prkra Interferon-inducible double-stranded RNA-dependent protein kinase activator A homolog in Danio rerio

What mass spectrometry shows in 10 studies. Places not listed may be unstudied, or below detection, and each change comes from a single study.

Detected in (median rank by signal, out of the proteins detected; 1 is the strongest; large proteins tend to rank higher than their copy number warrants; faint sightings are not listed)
retina — rank 200 of 1300 (1 study)
brain — rank 280 of 800 (1 study)
liver — rank 1200 of 5200 (1 study)
PAC2 cells — rank 1300 of 6400 (1 study)
embryo — rank 1400 of 5700 (2 studies, 1300 to 1400)
ventricle — rank 1400 of 5000 (1 study)
atrium — rank 1500 of 5300 (1 study)
endothelial cells — rank 1100 of 2000 (1 study)
larval trunk — rank 2000 of 5700 (1 study)
eye — rank 1400 of 2700 (1 study)